# PI 18:3_20:4

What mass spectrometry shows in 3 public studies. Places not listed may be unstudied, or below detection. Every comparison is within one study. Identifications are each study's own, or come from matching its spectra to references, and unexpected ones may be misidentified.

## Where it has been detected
- liver (Mus musculus) — 2 studies
- skeletal muscle (Danio rerio) — 1 study
- liver tumor (Mus musculus) — 1 study